Title: TG 16:0_22:1_22:6

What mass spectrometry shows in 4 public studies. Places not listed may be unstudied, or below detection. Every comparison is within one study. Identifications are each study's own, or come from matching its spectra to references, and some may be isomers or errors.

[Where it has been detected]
skeletal muscle (Danio rerio) [1 study]
adrenal gland (Mus musculus) [1 study]
brown adipose tissue (Mus musculus) [1 study]
small intestine (Mus musculus) [1 study]
blood plasma (Mus musculus) [1 study]

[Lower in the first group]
pansteatitis-affected vs healthy, in males — plasma of wild male Mozambique tilapia — 1.5x (n=13)
Fads2 knockout vs wild type — brown adipose tissue of 8-10 week old male C57BL/6J mice — 2.1x (n=3)